Title: Mus musculus Dennd3 DENN domain-containing protein 3

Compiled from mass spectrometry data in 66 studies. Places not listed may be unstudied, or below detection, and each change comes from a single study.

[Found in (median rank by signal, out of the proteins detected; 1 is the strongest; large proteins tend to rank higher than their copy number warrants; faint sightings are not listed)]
• glomerular endothelial cells	rank 920 of 4000 (1 study)
• glomeruli	rank 1500 of 9700 (1 study)
• liver sinusoidal endothelial cells	rank 1400 of 6500 (1 study)
• liver endothelial cells	rank 1200 of 4100 (1 study)
• bEnd.3 cells	rank 1800 of 5300 (2 studies, 1600 to 2000)
• spleen B cells	rank 2000 of 5900 (2 studies)
• kidney glomerulus	rank 2600 of 8800 (1 study)
• ovary	rank 2500 of 7900 (1 study)
• lung	rank 2500 of 6300 (15 studies, middle half 1800 to 2500)
• B cells	rank 2600 of 6800 (2 studies, 2500 to 2600)
• bone marrow neutrophils	rank 2100 of 4200 (1 study)
• tenocytes	rank 2500 of 6200 (1 study)
• forebrain	rank 2900 of 7600 (1 study)
• brain endothelial cells	rank 2600 of 5500 (3 studies, 1200 to 3200)
• lung neutrophils	rank 2300 of 4000 (2 studies, 2200 to 2400)
• spleen	rank 3500 of 8200 (6 studies, 2400 to 5300)
• activated B cells	rank 3500 of 7800 (2 studies, 2600 to 4300)
• MH22a cells	rank 3200 of 6300 (1 study)
• marginal zone B cells	rank 2900 of 4900 (1 study)
• splenic marginal zone B cells	rank 2900 of 4900 (1 study)
• ML-1 cells	rank 3400 of 7000 (1 study)
• kidney	rank 3000 of 5100 (3 studies, 3000 to 4300)
• small intestine	rank 3500 of 6900 (1 study)
• lung fibroblasts	rank 3700 of 7100 (1 study)
• CD4+ T cells	rank 3800 of 7100 (1 study)
• blood myeloid cells	rank 3600 of 6000 (1 study)
• BV-2 cells	rank 4300 of 8100 (1 study)
• Th2 cells	rank 4100 of 7200 (2 studies, 3200 to 4900)
• Hepa 1-6 cells	rank 4400 of 7800 (1 study)
• glomerulus	rank 4000 of 6100 (3 studies, 2700 to 4200)
• liver	rank 5300 of 11000 (1 study)
• pancreatic islets	rank 4800 of 8500 (2 studies, 4200 to 5300)
• spinal cord macrophages	rank 5000 of 8400 (1 study)
• bone marrow	rank 4300 of 6200 (1 study)
• brain	rank 6000 of 11000 (1 study)
• large intestine	rank 5000 of 7300 (1 study)
• T cells	rank 5100 of 7400 (1 study)
• pancreas	rank 5300 of 7900 (1 study)
• intestine	rank 5500 of 8000 (1 study)

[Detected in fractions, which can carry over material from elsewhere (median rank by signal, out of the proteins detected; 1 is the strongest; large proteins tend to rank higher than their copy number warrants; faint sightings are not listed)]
• spleen, integral membranes	rank 580 of 2200 (1 study)

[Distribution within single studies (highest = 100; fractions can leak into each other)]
• kidney 100, liver 63, brain 48
• lung 100, bone marrow 28, small intestine 28, stomach 25, down to brain 14

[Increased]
• Eif4a1 knockout vs wild type [splenic B cells from Cd23-cre mice activated for 24 h on CD40L-expressing feeder cells with IL-4]: 1.6-fold (n=3)
• MYCi361 vs untreated, both activated [primary B cells from mouse lymph nodes]: 2-fold (n=3)
• TLR9 ligand added vs none, in wild-type B cells stimulated with anti-IgM and anti-CD40 [splenic CD23+ B cells from mice, purified and stimulated in vitro]: 2.9-fold (n=4)
• TLR9 ligand added vs none, in Rock1 knockout B cells stimulated with anti-IgM and anti-CD40 [splenic CD23+ B cells from mice, purified and stimulated in vitro]: 2.9-fold (n=4)
• hepatocyte Tsc1 knockout vs wild type [livers of adult female mice after 24 h fasting]: 1.3-fold (n=4)
• postnatal day 10 vs day 5 [oocytes isolated from mouse ovaries]: 1.5-fold (n=6)
• postnatal day 15 vs day 10 [oocytes isolated from mouse ovaries]: 2-fold (n=6)
• 4 weeks vs 1 week of age [spleen of C57BL/6J mice]: 4.5-fold (n=10)

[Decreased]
• LPS + IL-4 stimulation vs naive [primary B cells from mouse lymph nodes, activated in culture]: 2.7-fold (n=3)
• activated vs naive [primary B cells from mouse lymph nodes]: 5.9-fold (n=3)
• LPS and IL-4 (24 h) vs naive [CD19+ B cells sorted from lymph nodes of adult C57BL/6 mice]: 1.9-fold (n=3)
• anti-CD40 (40 h) vs naive [B cells purified from lymph nodes of adult C57BL/6 mice]: 1.8-fold (n=3)
• anti-CD40 + IL-4 (40 h) vs naive [B cells purified from lymph nodes of adult C57BL/6 mice]: 5.5-fold (n=3)
• anti-IgM (40 h) vs naive [B cells purified from lymph nodes of adult C57BL/6 mice]: 14-fold (n=3)
• anti-IgM + anti-CD40 (40 h) vs naive [B cells purified from lymph nodes of adult C57BL/6 mice]: 7.3-fold (n=3); this study has 2 more such comparisons
• PD184352 (2 uM) vs no inhibitor, both GP33-stimulated for 24 h [CD8 T cells sorted from lymph nodes of P14 TCR-transgenic mice after in vitro peptide stimulation]: 2.3-fold (n=3)
• wild-type C. rodentium-attached cells (6 dpi) vs uninfected [EpCAM+ colonic epithelial cells sorted from distal colon of C57BL/6 mice]: 1.4-fold (n=3)
• CRM12 C. rodentium-attached cells (6 dpi) vs uninfected [EpCAM+ colonic epithelial cells sorted from distal colon of C57BL/6 mice]: 1.4-fold (n=3)
• 4F mini-oocytes (day 21) vs in vivo fully grown oocytes [oocyte-like cells (mini-oocytes) induced in culture from mouse embryonic stem cells vs fully grown oocytes collected from ovaries of mice]: 4.5-fold (n=3)
• 8F mini-oocytes (day 21) vs in vivo fully grown oocytes [oocyte-like cells (mini-oocytes) induced in culture from mouse embryonic stem cells vs fully grown oocytes collected from ovaries of mice]: 2.5-fold (n=3)

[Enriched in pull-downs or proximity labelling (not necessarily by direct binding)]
• wild-type bait pull-down vs control pull-down [affinity pull-downs from cultured mouse cells]: quantified only in wild-type bait (n=3)

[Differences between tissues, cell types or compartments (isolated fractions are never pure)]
• isolated brain endothelial cells vs full brain tissue [Mus musculus]: 22-fold higher (n=4)
• kidney vs brain [Mus musculus]: 2-fold higher (n=2)
• lung vs liver, ZT7 [Mus musculus nuclear extract]: 7.1-fold higher (n=3)
• lung vs liver, ZT10 [Mus musculus nuclear extract]: 9.2-fold higher (n=3)
• pDC vs cDC2 [Mus musculus]: 5.4-fold lower (n=4)